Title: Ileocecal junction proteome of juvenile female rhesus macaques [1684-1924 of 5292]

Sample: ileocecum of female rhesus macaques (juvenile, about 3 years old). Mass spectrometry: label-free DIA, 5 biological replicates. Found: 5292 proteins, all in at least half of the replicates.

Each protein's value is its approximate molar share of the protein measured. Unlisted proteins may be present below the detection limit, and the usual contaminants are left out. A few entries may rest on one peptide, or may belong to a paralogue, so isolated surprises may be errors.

ADSL (Adenylosuccinate lyase)  26 ppm
RTN1 (Reticulon)  26 ppm
MCTS1 (Malignant T-cell-amplified sequence)  26 ppm
CTSC (Dipeptidyl peptidase 1)  26 ppm
NCSTN (Nicastrin)  26 ppm
FKBP5 (peptidylprolyl isomerase)  26 ppm
ACOX1 (Acyl-coenzyme A oxidase)  26 ppm
BCAS1 (Brain enriched myelin associated protein 1)  26 ppm
SLK (non-specific serine/threonine protein kinase)  26 ppm
F7GJF0  26 ppm
MCU (Calcium uniporter protein)  26 ppm
PYGL (Alpha-1,4 glucan phosphorylase)  26 ppm
A0A0H4LVA9 (Immunglobulin light chain variable region)  26 ppm
PSMD14 (26S proteasome non-ATPase regulatory subunit 14)  26 ppm
GFUS (GDP-L-fucose synthase)  26 ppm
ALDH3A2 (Aldehyde dehydrogenase)  26 ppm
F6S139  26 ppm
CDCA5 (Cell division cycle associated 5)  26 ppm, detected in 4 of 5
FXR1 (RNA-binding protein FXR1)  26 ppm
CEACAM6 (CEA cell adhesion molecule 5)  26 ppm, detected in 4 of 5
EGK_04526 (PDZ GRASP-type domain-containing protein)  26 ppm
S100A16 (Protein S100)  26 ppm
EGK_02492 (Eukaryotic translation initiation factor 2 subunit 2)  26 ppm
AOX1 (aldehyde oxidase)  26 ppm, detected in 4 of 5
EGK_06926 (Apolipoprotein A-IV)  26 ppm
A0A1D5QGA4  26 ppm
ALOX5AP (Arachidonate 5-lipoxygenase-activating protein)  26 ppm
F7HNJ3  26 ppm
A0A1D5QDL5  26 ppm, detected in 4 of 5
F6S703  26 ppm
FHL2 (Four and a half LIM domains 2)  26 ppm
FAM162A (Protein FAM162A)  25 ppm
RAB35 (Ras-related protein Rab-35)  25 ppm
PURB (Purine rich element binding protein B)  25 ppm
F7HTX7  25 ppm
MAGOH (Protein mago nashi homolog)  25 ppm
I2CYY2  25 ppm
VPS24 (Charged multivesicular body protein 3 isoform 1)  25 ppm
GPX3 (Glutathione peroxidase)  25 ppm
F7GLR3  25 ppm
try16 (trypsin)  25 ppm
MTR (Methionine synthase)  25 ppm, detected in 4 of 5
A0A1D5Q4G7  25 ppm
A0A1D5R4E3  25 ppm
TOP2B (DNA topoisomerase 2)  25 ppm
A0A1D5QMZ9  25 ppm
HMGCS1 (Hydroxymethylglutaryl-CoA synthase)  25 ppm
ACSS2 (Acetyl-coenzyme A synthetase, cytoplasmic)  25 ppm
RBPMS (RNA binding protein, mRNA processing factor)  25 ppm
PLCD1 (Phospholipase C delta 1)  25 ppm
GRPEL1 (GrpE protein homolog)  25 ppm
SUGT1 (Protein SGT1 homolog)  25 ppm
NUDT21 (Cleavage and polyadenylation specificity factor subunit 5)  25 ppm
PPM1A (Protein phosphatase 1A)  25 ppm
COA1 (Cytochrome c oxidase assembly factor 1)  25 ppm
ISYNA1 (Inositol-3-phosphate synthase 1)  25 ppm
HIBCH (3-hydroxyisobutyryl-CoA hydrolase)  25 ppm
ECHDC1 (Ethylmalonyl-CoA decarboxylase)  25 ppm
HDHD2 (Haloacid dehalogenase-like hydrolase domain-containing protein 2)  25 ppm
EGK_13191 (1-acyl-sn-glycerol-3-phosphate acyltransferase gamma)  25 ppm
PAK1 (non-specific serine/threonine protein kinase)  25 ppm
EGK_06873 (Adrenal ferredoxin)  25 ppm
IQGAP2 (IQ motif containing GTPase activating protein 2)  25 ppm
A0A1D5Q131  25 ppm
AHSA1 (Activator of 90 kDa heat shock protein ATPase homolog 1)  25 ppm
CPVL (Carboxypeptidase)  25 ppm
UFL1 (E3 UFM1-protein ligase 1)  25 ppm
COX1 (Cytochrome c oxidase subunit 1)  25 ppm, detected in 4 of 5
NUBP1 (Cytosolic Fe-S cluster assembly factor NUBP1)  25 ppm
EGK_02495 (Protein CGI-301)  25 ppm
DNAH10 (Dynein axonemal heavy chain 10)  25 ppm
LRRCC1 (Leucine-rich repeat and coiled-coil domain-containing protein 1)  25 ppm, detected in 4 of 5
BCAP31 (B-cell receptor-associated protein)  25 ppm
SNTB2 (Beta-2-syntrophin)  25 ppm
EGK_13943 (Peroxisomal ATPase PEX1)  25 ppm
SNX6 (Sorting nexin)  25 ppm
TNC (Tenascin)  25 ppm
NUCB1 (Nucleobindin-1)  25 ppm
CLINT1 (Clathrin interactor 1)  25 ppm
AP1B1 (AP complex subunit beta)  25 ppm
EGK_14775 ((3R)-3-hydroxyacyl-CoA dehydrogenase)  24 ppm
CYP27A1 (Cytochrome P450 family 27 subfamily A member 1)  24 ppm
A0A1D5RCM4  24 ppm
NUP93 (Nuclear pore complex protein Nup93)  24 ppm
SNX5 (Sorting nexin)  24 ppm
A0A1D5R1V4  24 ppm
EGK_15956 (All-trans-retinol dehydrogenase [NAD(+)] ADH7)  24 ppm, detected in 4 of 5
THRAP3 (Thyroid hormone receptor associated protein 3)  24 ppm
EGK_02840 (Ig-like domain-containing protein)  24 ppm
XPNPEP1 (Xaa-Pro aminopeptidase 1)  24 ppm
CAB39L (Calcium binding protein 39 like)  24 ppm
PRPS2 (Ribose-phosphate pyrophosphokinase 2)  24 ppm
RAB8A (small monomeric GTPase)  24 ppm
RALA (small monomeric GTPase)  24 ppm
SEC62 (Translocation protein SEC62)  24 ppm
A0A1D5RF14  24 ppm
GLG1 (Golgi apparatus protein 1)  24 ppm
MRI1 (Methylthioribose-1-phosphate isomerase)  24 ppm
LZIC (Protein LZIC)  24 ppm
A0A1D5QB71  24 ppm
F6QAL8  24 ppm
A0A1D5QAI4  24 ppm
CPA3 (Carboxypeptidase A3)  24 ppm
EGK_17177 (pancreatic elastase II)  24 ppm
EGK_21416 (von Willebrand factor A domain-containing protein 1)  24 ppm
EGK_12449 (DnaJ homolog subfamily A member 3, mitochondrial)  24 ppm
SNRNP200 (U5 small nuclear ribonucleoprotein 200 kDa helicase)  24 ppm
DHRS11 (Dehydrogenase/reductase SDR family member 11)  24 ppm
GSTA4 (glutathione transferase)  24 ppm
AFG2A (ATPase family gene 2 protein homolog A)  24 ppm
CTSA (Carboxypeptidase)  24 ppm
ITGB2 (Integrin beta)  24 ppm
F7EJW4 (NADH dehydrogenase [ubiquinone] iron-sulfur protein 5)  24 ppm
SRP14 (Signal recognition particle 14 kDa protein)  24 ppm
BRK1 (Protein BRICK1)  24 ppm
PSMD4 (26S proteasome non-ATPase regulatory subunit 4)  24 ppm
A0A0H4LDT8 (Immunglobulin light chain variable region)  24 ppm
MRPL38 (Large ribosomal subunit protein mL38)  24 ppm
CYGB (Cytoglobin)  24 ppm
PACSIN2 (ADP ribosylation factor GTPase activating protein 3)  24 ppm
A0A1D5RL54  23 ppm
LOC717595 (Metaxin-1)  23 ppm
RPS6KA3 (Ribosomal protein S6 kinase)  23 ppm
C14H11orf68 (Basophilic leukemia-expressed protein Bles03)  23 ppm
FCGR2B (Low affinity immunoglobulin gamma Fc region receptor III-A)  23 ppm
F6SCE9  23 ppm
HSPE1 (10 kDa heat shock protein, mitochondrial)  23 ppm
ASS1 (Argininosuccinate synthase)  23 ppm
A0A1D5QW71  23 ppm
MUC1 (Mucin-1)  23 ppm
MRPS27 (Small ribosomal subunit protein mS27)  23 ppm
CFH (Complement factor H)  23 ppm
RECQL (ATP-dependent DNA helicase)  23 ppm
PER1 (Period circadian regulator 1)  23 ppm
A0A1D5QA53  23 ppm
RBM39 (RNA binding motif protein 39)  23 ppm
GRN (Progranulin)  23 ppm
APEX1 (DNA repair nuclease/redox regulator APEX1)  23 ppm
A0A1D5REF1  23 ppm
SNCG (Gamma-synuclein)  23 ppm
TJP2 (Tight junction protein 2)  23 ppm
SMS (Spermine synthase)  23 ppm
EGK_18912 (DNA-dependent protein kinase catalytic subunit)  23 ppm
VARS1 (Valine--tRNA ligase)  23 ppm
FRK (Tyrosine-protein kinase)  23 ppm, detected in 4 of 5
EPS8L2 (Epidermal growth factor receptor kinase substrate 8-like protein 2)  23 ppm
APOOL (MICOS complex subunit)  23 ppm
PSME3 (Proteasome activator complex subunit 3)  23 ppm
AP3B1 (AP-3 complex subunit beta)  23 ppm
ACY1 (Aminoacylase-1)  23 ppm
F6YSK1 (Ig-like domain-containing protein)  23 ppm
TINF2 (Magnesium-dependent phosphatase 1)  23 ppm
EGK_11226 (Oxygen-dependent coproporphyrinogen-III oxidase, mitochondrial)  23 ppm
A0A1D5QKQ0  23 ppm
NUP155 (Nuclear pore complex protein Nup155)  23 ppm
SNX27 (Sorting nexin-27)  23 ppm
FARSA (Phenylalanine--tRNA ligase alpha subunit)  23 ppm
LOC706710 (Large ribosomal subunit protein mL62)  23 ppm
PBXIP1 (Pre-B-cell leukemia transcription factor-interacting protein 1)  23 ppm
LGALS3BP (Galectin-3-binding protein)  23 ppm
SF3B6 (Splicing factor 3B subunit 6)  23 ppm
CFD (Complement factor D)  23 ppm
RPS6KA1 (non-specific serine/threonine protein kinase)  23 ppm
PACSIN3 (Protein kinase C and casein kinase substrate in neurons 3)  22 ppm
ALDH18A1 (Delta-1-pyrroline-5-carboxylate synthase)  22 ppm
BCAM (Basal cell adhesion molecule)  22 ppm
A0A1D5QLA4  22 ppm, detected in 4 of 5
HMGCL (Hydroxymethylglutaryl-CoA lyase, mitochondrial)  22 ppm
EGK_19348 (Epiplakin)  22 ppm
OPA1 (Dynamin-like GTPase OPA1, mitochondrial)  22 ppm
RALB (small monomeric GTPase)  22 ppm
EGK_14674 (Small ribosomal subunit protein mS40)  22 ppm
CD63 (Tetraspanin)  22 ppm
F13A1 (Coagulation factor XIII A chain)  22 ppm
PKP2 (Plakophilin 2)  22 ppm
F7HKR1  22 ppm
EXOC4 (Exocyst complex component Sec8)  22 ppm
A0A1D5QKT2  22 ppm
LOC716161 (Thymidine phosphorylase)  22 ppm
F7HMJ1  22 ppm
DUT (Deoxyuridine 5'-triphosphate nucleotidohydrolase)  22 ppm
GADD45GIP1 (Large ribosomal subunit protein mL64)  22 ppm
CNN3 (Calponin)  22 ppm
A0A1D5QQL7  22 ppm
GSTT1 (glutathione transferase)  22 ppm
HSPH1 (Heat shock protein 105 kDa)  22 ppm
FYN (Tyrosine-protein kinase)  22 ppm
SGCD (Sarcoglycan delta)  22 ppm
ENSA (Alpha-endosulfine)  22 ppm
PYCR2 (Pyrroline-5-carboxylate reductase)  22 ppm
EGK_01892 (Torsin-1A-interacting protein 1)  22 ppm
F7FA51  22 ppm
DHCR7 (7-dehydrocholesterol reductase)  22 ppm
A0A1D5QBM9  22 ppm
SUN2 (SUN domain-containing protein 2 isoform b)  22 ppm
SEPTIN6 (Septin)  22 ppm
A0A1D5QNC7  22 ppm
SLC4A4 (Anion exchange protein)  22 ppm
RABL3 (Rab-like protein 3)  22 ppm
PRKAR1A (cAMP-dependent protein kinase type I-alpha regulatory subunit)  22 ppm
TP53I11 (Tumor protein p53-inducible protein 11)  22 ppm, detected in 4 of 5
LSM12 (LSM12 homolog)  22 ppm
SEPT7 (Septin)  22 ppm
F7HB63 (SRCR domain-containing protein)  22 ppm
EGK_02313 (Double-stranded RNA-binding protein Staufen homolog 1)  22 ppm
MMUT (Methylmalonyl-CoA mutase, mitochondrial)  22 ppm
COL5A1 (Collagen type V alpha 1 chain)  22 ppm, detected in 4 of 5
H9YVE1  22 ppm
CEACAM5 (Carcinoembryonic antigen-related cell adhesion molecule 5)  22 ppm, detected in 4 of 5
A0A1D5QVT3  22 ppm
SACM1L (Phosphatidylinositol-3-phosphatase SAC1)  22 ppm
CD200 (OX-2 membrane glycoprotein)  22 ppm
A0A1D5RAS0  22 ppm
SNTB1 (Beta-1-syntrophin)  22 ppm
SLC22A18 (Solute carrier family 22 member 18)  22 ppm
Q9GLR2 (Demidefensin-3)  22 ppm, detected in 4 of 5
CMA1 (Chymase)  22 ppm
PSMD11 (26S proteasome non-ATPase regulatory subunit 11)  22 ppm
NEU1 (Sialidase-1)  22 ppm
SLC12A7 (Solute carrier family 12 member 7)  22 ppm
CD163 (Scavenger receptor cysteine-rich type 1 protein M130)  22 ppm
LSM4 (U6 snRNA-associated Sm-like protein LSm4)  22 ppm
F7FG46 (Thioredoxin domain-containing protein 12)  21 ppm
PAIP1 (Polyadenylate-binding protein-interacting protein 1)  21 ppm
UBE2G1 (Ubiquitin-conjugating enzyme E2 G1)  21 ppm
EGK_10180 (Deoxyribonuclease-2-alpha)  21 ppm
A0A1D5Q5D5  21 ppm
A0A1D5Q2M3  21 ppm
TRIM47 (E3 ubiquitin-protein ligase TRIM47)  21 ppm
A0A1D5QST3  21 ppm
MRPL13 (Large ribosomal subunit protein uL13m)  21 ppm
F6WCP0  21 ppm
DYNC1LI2 (Dynein light intermediate chain)  21 ppm
ATP2B1 (Calcium-transporting ATPase)  21 ppm
AK6 (Adenylate kinase isoenzyme 6 isoform a)  21 ppm
SAFB (Scaffold attachment factor B)  21 ppm
FLII (Protein flightless-1 homolog)  21 ppm
EGK_05989 (Dr1-associated corepressor)  21 ppm
GNAI1 (Guanine nucleotide-binding protein G(i) subunit alpha-1)  21 ppm
ARMC5 (Armadillo repeat containing 5)  21 ppm
A0A1D5QLH9  21 ppm